Danio rerio Splicing factor 3B subunit 6 (sf3b6)

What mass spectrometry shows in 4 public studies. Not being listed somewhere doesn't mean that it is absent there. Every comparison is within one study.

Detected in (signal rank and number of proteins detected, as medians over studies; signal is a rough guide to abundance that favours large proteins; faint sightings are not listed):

* endothelial cells [rank 1000 of 2000 (1 study)]
* liver [rank 2800 of 5200 (1 study)]
* larval trunk [rank 3100 of 5700 (1 study)]
* PAC2 cells [rank 3700 of 6400 (1 study)]